Title: Coiled-coil domain-containing protein 167 (Ccdc167), Mus musculus [Q9D162]

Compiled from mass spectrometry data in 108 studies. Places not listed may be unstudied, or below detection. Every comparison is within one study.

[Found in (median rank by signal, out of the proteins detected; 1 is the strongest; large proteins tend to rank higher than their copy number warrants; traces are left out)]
  pancreatic cancer organoids	no. 920 of 5100 (1 study)
  spinal cord stem cell cultures	no. 1700 of 7700 (1 study)
  splenic red pulp macrophages	no. 1800 of 6400 (1 study)
  J774A.1 cells	no. 2200 of 5900 (1 study)
  hepatoma cells	no. 2700 of 8600 (1 study)
  small intestine epithelium	no. 2100 of 4900 (1 study)
  cardiac outflow tract	no. 2400 of 6200 (1 study)
  C2C12 myotubes	no. 1900 of 3600 (1 study)
  neural stem cells	no. 2600 of 6200 (2 studies, 2300 to 2900)
  adipose tissue	no. 2700 of 6500 (1 study)
  BV-2 cells	no. 2900 of 7100 (2 studies, 2300 to 3400)
  GT1-7 cells	no. 2300 of 4200 (1 study)
  small intestine	no. 3100 of 6900 (1 study)
  Neuro-2a cells	no. 3100 of 6900 (3 studies, 780 to 4100)
  peritoneal macrophages	no. 3100 of 6800 (1 study)
  leukemia stem cells	no. 3000 of 6100 (2 studies, 2400 to 3700)
  MEF cells	no. 2800 of 5100 (1 study)
  MIN6 cells	no. 3700 of 8300 (1 study)
  colon epithelium (Mus musculus with Citrobacter rodentium)	no. 3300 of 6300 (1 study)
  pancreas	no. 3600 of 7400 (2 studies, 3200 to 4000)
  embryonic fibroblasts	no. 3700 of 7700 (7 studies, 2500 to 5600)
  primary hepatocytes	no. 3000 of 4900 (2 studies, 2700 to 3200)
  Hoxb8 progenitor cells	no. 3000 of 4800 (1 study)
  hepatocytes	no. 3600 of 6600 (3 studies, 1800 to 3900)
  embryonic stem cells	no. 3500 of 5900 (6 studies, 1900 to 4600)
  heart	no. 3600 of 6300 (2 studies, 3000 to 4200)
  muscle stem cells	no. 3800 of 6900 (1 study)
  immortalized bone marrow-derived macrophages	no. 3700 of 6300 (1 study)
  posterior presomitic mesoderm	no. 4000 of 7400 (1 study)
  liver	no. 3800 of 6400 (25 studies, middle half 3300 to 4300)
  brain endothelial cells	no. 4000 of 7200 (1 study)
  spleen	no. 4300 of 8200 (4 studies, 3300 to 5400)
  RAW264.7 cells	no. 3800 of 6200 (1 study)
  pancreatic islets	no. 4500 of 8500 (2 studies, 3400 to 5600)
  intestine	no. 4400 of 7800 (2 studies, 3400 to 5300)
  mast cells	no. 4000 of 6600 (1 study)
  microglia	no. 4000 of 6600 (4 studies, 3300 to 4700)
  CGR8 cells	no. 3900 of 6000 (1 study)
  retina	no. 4200 of 6900 (2 studies, 3600 to 4800)
  cultured microglia	no. 4400 of 7000 (1 study)
  diaphragm	no. 4100 of 6100 (1 study)
  gonadal white adipocytes	no. 4600 of 7600 (1 study)
  cytotoxic T cells	no. 4100 of 6000 (1 study)
  ML-1 cells	no. 4400 of 7000 (1 study)
  intestinal epithelial cells	no. 4500 of 7300 (1 study)
  bone marrow-derived macrophages	no. 4200 of 6300 (4 studies, 3100 to 4400)
  anterior presomitic mesoderm	no. 4700 of 7500 (1 study)
  skeletal muscle	no. 4400 of 6500 (3 studies, 2500 to 4600)
  astrocytes	no. 4500 of 6800 (2 studies, 4300 to 4700)
  somites	no. 4800 of 7500 (1 study)
  fibroblasts	no. 5000 of 7900 (1 study)
  C2C12 cells	no. 4700 of 7200 (1 study)
  cortex	no. 4600 of 6700 (1 study)
  hematopoietic progenitor cells	no. 4600 of 6600 (1 study)
  pancreatic cancer cells	no. 4800 of 7100 (1 study)
  dorsal root ganglion	no. 4900 of 7600 (2 studies, 3300 to 6600)
  blood progenitor cells	no. 5200 of 8300 (1 study)
  lung fibroblasts	no. 4800 of 7100 (1 study)
  cerebellum	no. 4700 of 6900 (1 study)
  hippocampus	no. 4700 of 6800 (1 study)
  B16-F10 cells	no. 5000 of 7400 (1 study)
  glomeruli	no. 6400 of 9700 (1 study)

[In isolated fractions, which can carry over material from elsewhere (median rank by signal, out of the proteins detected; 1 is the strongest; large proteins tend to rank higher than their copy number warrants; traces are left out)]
  B16-F10 cells, protein aggregates	no. 120 of 1400 (1 study)

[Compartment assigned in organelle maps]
  endoplasmic reticulum and golgi apparatus	E14TG2a cells

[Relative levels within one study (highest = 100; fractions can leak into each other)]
  fractions of neural stem cells: nucleus 100, whole 74, cytosol 22
  fractions of 4T1 cells: blebbisomes 100, 2800 g pellet 93, motile vesicles 70, large extracellular vesicles 20, down to small extracellular vesicles 3

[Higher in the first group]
  activated vs naive — primary B cells from mouse lymph nodes — 2.8× (n=3)
  LPS and IL-4 (24 h) vs naive — CD19+ B cells sorted from lymph nodes of adult C57BL/6 mice — 2.7× (n=3)
  anti-CD40 (40 h) vs naive — B cells purified from lymph nodes of adult C57BL/6 mice — 2.2× (n=3)
  anti-CD40 + IL-4 (40 h) vs naive — B cells purified from lymph nodes of adult C57BL/6 mice — 2.6× (n=3)
  anti-IgM (40 h) vs naive — B cells purified from lymph nodes of adult C57BL/6 mice — 4.1× (n=3)
  anti-IgM + anti-CD40 (40 h) vs naive — B cells purified from lymph nodes of adult C57BL/6 mice — 3.9× (n=3); this study has 2 more such comparisons
  CD3/CD28 stimulation for 48 h vs not stimulated, Foxk1 knockout — CD8+ T cells from wild-type mice — 1.7× (n=4)
  wild-type C. rodentium-attached cells (6 dpi) vs uninfected — EpCAM+ colonic epithelial cells sorted from distal colon of C57BL/6 mice — 1.8× (n=3)
  CRM12 C. rodentium-attached cells (6 dpi) vs uninfected — EpCAM+ colonic epithelial cells sorted from distal colon of C57BL/6 mice — 1.9× (n=3)
  CYLD-deficient vs wild-type, day 3 of reprogramming — mouse embryonic fibroblasts and early iPSC colonies during reprogramming with Yamanaka factors — 1.6× (n=3)
  CYLD-deficient vs wild-type, day 4 of reprogramming — mouse embryonic fibroblasts and early iPSC colonies during reprogramming with Yamanaka factors — 1.7× (n=3)
  wild-type Citrobacter rodentium infection vs uninfected — intestinal epithelial cells isolated from the colon of mice — 1.7× (n=2)
  Slc33a1 knockout with empty vector vs Slc33a1 cDNA add-back — Slc33a1 knockout KPK mouse lung cancer cells — 1.6× (n=3)

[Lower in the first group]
  Myc knockout vs control — splenic follicular B cells from mice, sorted and activated in culture with anti-IgM and IL-4 for 24 h — quantified only in Control (n=3)
  MYCi361 vs untreated, both activated — primary B cells from mouse lymph nodes — 1.6× (n=3)
  Compound 27 Elovl1 inhibitor (7 days) vs vehicle — membrane fraction of bone marrow cells from INR leukemic mice co-cultured with bone marrow endothelial cells — 1.8× (n=3)
  day 3 vs day 0 of reprogramming, CYLD-deficient — mouse embryonic fibroblasts and early iPSC colonies during reprogramming with Yamanaka factors — 1.9× (n=3)
  NPLC0393 vs no NPLC0393, both with CCl4 — liver of male C57BL/6 mice — 1.4× (n=3)
  poly(I:C) (10 µg/ml, 24 h) vs untrained — macrophages differentiated in culture from mouse Hoxb8 progenitors with M-CSF — quantified only in untrained (n=4)
  4 weeks vs 1 week of age — spleen of C57BL/6J mice — 1.9× (n=10)

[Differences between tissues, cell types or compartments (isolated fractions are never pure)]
  MoVes vs small EVs — extracellular vesicles from mouse 4T1 breast cancer cells — 27× higher (n=3)
  MoVes vs large EVs — extracellular vesicles from mouse 4T1 breast cancer cells — 3.1× higher (n=3)
  Lgr5-high cells vs Lgr5-low cells — Mus musculus — 2.2× lower (n=12)
  nucleus vs cytosol — mouse neural stem cells — 4× higher (n=4)